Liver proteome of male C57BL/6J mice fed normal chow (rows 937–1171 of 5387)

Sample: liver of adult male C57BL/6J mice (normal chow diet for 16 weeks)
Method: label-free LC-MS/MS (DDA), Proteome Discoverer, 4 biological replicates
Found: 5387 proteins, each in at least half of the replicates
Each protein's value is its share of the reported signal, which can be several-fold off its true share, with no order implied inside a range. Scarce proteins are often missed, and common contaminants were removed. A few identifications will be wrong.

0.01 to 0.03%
gene	protein_id
A1cf	Q5YD48
Abca6	Q8K441
Abcb4	P21440
Abce1	P61222
Acad10	Q8K370
Acsm3	Q3UNX5
Actr2	P61161
Adi1	Q99JT9
Afg3l2	Q8JZQ2
Aimp1	P31230
Anxa2	Q542G9
Aox1	G3X8P9
Ap1b1	O35643
Ap2m1	Q5FWI9
Apool	Q78IK4
Arpc2	Q9CVB6
Arpc4	P59999
Atp6v1a	P50516
Btf3	Q3UJR8
Capza1	Q3UAS2
Capza2	Q5DQJ3
Cdc37	Q61081
Ces2g	E9PV38
Cisd1	Q91WS0
Clint1	Q5SUH7
Clu	Q549A5
Cobll1	Q3UMF0
Cox5b-ps	Q9D881
Cpne3	Q3UJS6
Csde1	Q3U1S6
Ctnnb1	Q02248
Cttn	Q60598
Cyp2c38	P56655
Cyp51a1	Q8K0C4
Dbi	Q548W7
Dctn2	Q3TPZ5
Ddc	Q5SUV8
Dglucy	E9QMK9
Dip2c	E9PWR4
Dnajc11	Q5U458
Dnm2	G3X9G4
Dpysl2	O08553
Dync1i2	Q3TPJ8
Eif4h	Q3V244
Elob	P62869
Enpep	Q52JJ6
Etnppl	Q8BWU8
Fahd1	Q8R0F8
Farsa	Q8C0C7
Fn1	A0A087WR50
Fth1	P09528
G3bp1	P97855
G6pc1	P35576
Gale	Q8R059
Gda	Q69ZN0
Gimap4	Q99JY3
Glrx3	Q9CQM9
Glrx5	Q80Y14
Glyctk	A0A0R4J1H2
Gm20431	E9PY39
H1-2	P15864
H2-K1	P01901
Hacd3	Q8K2C9
Hsd17b12	O70503
Hsd17b8	A0A068BEQ2
Idh3b	Q91VA7
Ido2	Q8R0V5
Isoc1	Q91V64
Itgb1	P09055
Itih4	E9PVD2
L2hgdh	Q91YP0
Lactb	B2RWI2
Lgmn	A2RTI3
Lman2	Q9DBH5
Man2b1	O09159
Map4	P27546
Mlycd	Q99J39
Mri1	Q9CQT1
Mtap	Q9CQ65
Naxd	K3W4M4
Naxe	Q8K4Z3
Nsf	P46460
Nucb1	Q02819
Pcyox1	Q3TVT6
Pdhx	Q8BKZ9
Pfkfb1	P70266
Pgm3	Q3TFH8
Picalm	Q7M6Y3
Pitpnb	Q8JZZ5
Plin2	P43883
Pmm2	Q545N8
Ppid	Q9CR16
Ppm1b	Q99NF7
Ppp1r7	Q3UM45
Prkar2a	Q8K1M3
Psmb3	Q545G0
Psmd12	Q3U8F5
Psmd4	Q3ULG4
Ptgr2	Q8VDQ1
Ptgr3	Q14AZ9
QNG1	G3X8U3
Rbbp4	Q60972
Rdh16f2	Q8K3M1
Rhoa	Q9QUI0
Rnpep	Q8VCT3
Rpl23a	P62751
Rpl27	P61358
Rpl35	Q6ZWV7
Rpl38	Q9JJI8
Rpl9-ps6	A0A140T8T4
Rplp1	Q58E35
Rps15	P62843
Rps15a	Q5M9M4
Rps20	Q5BLK2
Rps24	Q9CQK2
Rps25	P62852
Rps26	Q497N1
Rps27l	Q6ZWY3
Rtraf	Q4VA29
Sar1a	Q3TXJ4
Sars1	Q8C483
Scfd1	Q8BRF7
Sec24a	A2AA71
Sec24c	G3X972
Sec24d	Q6NXL1
Selenoi	Q80TA1
Septin7	E9Q1G8
Septin9	Q80UG5
Serpina3n	G3X8T9
Serpinc1	Q543J5
Sh3bgrl	Q3U9A8
Slc10a1	O08705
Slc16a1	Q3TRK9
Slc22a28	B2RT89
Slc2a2	P14246
Snx3	O70492
Sptbn1	Q62261
Srpra	Q9DBG7
Ssr1	Q3TV94
Tfg	Q9Z1A1
Tpr	F6ZDS4
Trim25	Q61510
Tubb2a	Q7TMM9
Ube2n	P61089
Ube3a	Q5DTH1
Ubr4	A2AN08
Ufl1	Q8CCJ3
Urah	A0A0A0MQC3
Usp9x	P70398
Utrn	E9Q6R7
Vdac3	Q3TTN3
Vwa5a	Q99KC8
Wars1	Q3U6U7

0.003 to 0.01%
symbol	protein_id
Acacb	E9Q4Z2
Adrm1b	A0A0A6YVU8
Afmid	Q8K4H1
Ahnak	E9Q616
Akr1c12	Q9JLI0
Apex1	P28352
Atp1b1	Q3TSQ1
Atp6v1b2	A0A1S6GWG6
Atp6v1e1	P50518
Ca2	P00920
Cacybp	Q9CXW3
Cbr4	Q91VT4
Cfl2	Q3UHW9
Cnpy2	Q9QXT0
Cops3	O88543
Cox7c	P17665
Cyp3a25	O09158
Dbnl	Q62418
Dcps	Q9DAR7
Dctn1	E9Q586
Ddx39b	Q9Z1N5
Eif1	P48024
Eif3e	Q3UIG0
Eif3h	Q3THW7
Emc3	Q99KI3
Emc7	Q9EP72
Eps8l2	Q99K30
Etf1	Q8BWY3
Fam162a	Q9D6U8
Fkbp2	Q3TND1
Fxyd1	Q9Z239
Gaa	P70699
Gnb2	P62880
Gorasp2	Q99JX3
Gpam	Q61586
Gstm3	P19639
Gstm6	G5E8M7
Hmgcs1	Q3UWQ9
Hnrnph1	Q8C2Q7
Hnrnph2	P70333
Hnrnpu	Q3TVV6
Hprt1	P00493
Idi1	P58044
Ilk	O55222
Lipa	Q3TEL5
Lum	P51885
Mars1	E9QB02
Mpc1	P63030
Mydgf	Q9CPT4
Napa	Q9DB05
Ndufa7	Q9Z1P6
Ndufb11	O09111
Nfs1	Q9Z1J3
Nudt19	P11930
Pdcd6	P12815
Pex14	Q9R0A0
Plg	P20918
Plpbp	Q3UYN1
Poldip2	Q91VA6
Ppm1a	P49443
Prxl2a	Q3U125
Purb	O35295
Rab18	P35293
Rab1b	Q9D1G1
Rab5c	Q8C266
Rac1	Q3TLP8
Rmdn1	Q9DCV4
Rpl36a-ps1	A0A2I3BPG9
Sec61a1	P61620
Septin2	P42208
Spcs2	A0A140LHG8
Srprb	P47758
Stat1	A0A087WSP5
Stat3	P42227
Tpd52l2	A2AUD5
Trim28	Q5EBP9
Twf1	Q91YR1
Ubxn1	Q922Y1
Ufm1	P61961
Ugt1a6	Q64435
Yars1	A2A7S7
Ywhah	P68510